Staphylococcus aureus Uncharacterized protein (SAUSA300_0274) [A0A0H2XDX3]

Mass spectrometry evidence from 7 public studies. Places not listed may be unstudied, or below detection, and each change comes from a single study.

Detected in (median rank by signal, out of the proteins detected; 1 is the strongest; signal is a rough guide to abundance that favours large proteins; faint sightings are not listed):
* cultured cells	rank 620 of 1400 (7 studies, 250 to 760)

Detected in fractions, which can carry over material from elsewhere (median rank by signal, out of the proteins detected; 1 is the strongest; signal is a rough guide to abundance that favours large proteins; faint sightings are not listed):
* cultured cells, culture medium	rank 160 of 1400 (1 study)

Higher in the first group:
* Stk1 (pknB) disruption vs control sdrE disruption, in Staphylococcus aureus USA300 JE2 transposon mutants grown overnight in Todd Hewitt broth: 2.1× (n=4)
* growth in milk vs growth on BHI, in Staphylococcus aureus JE2 (MRSA) cultures grown on agar: 5.9× (n=5)
* growth in milk vs growth on bovine serum, in Staphylococcus aureus JE2 (MRSA) cultures grown on agar: 10× (n=5)

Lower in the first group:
* 6 µM L15 (5 h) vs DMSO, in Staphylococcus aureus USA300 Lac (JE2) cells: 2.5× (n=4)
* 6 h vs 3 h of growth, in cells of Staphylococcus aureus USA300 LAC grown in TSB: 2× (n=4)
* 16 h vs 3 h of growth, in cells of Staphylococcus aureus USA300 LAC grown in TSB: 3× (n=4)
* 16 h vs 3 h of growth, in secreted proteins from Staphylococcus aureus USA300 LAC cultures grown in TSB: 3.2× (n=4)
* growth on bovine serum vs growth on BHI, in Staphylococcus aureus JE2 (MRSA) cultures grown on agar: 1.6× (n=5)

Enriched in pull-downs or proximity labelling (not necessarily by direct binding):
* 6 µM L15 probe vs DMSO, in Staphylococcus aureus USA300 Lac (JE2) cells, UV-irradiated, biotin-clicked and streptavidin-enriched: 2× (n=4)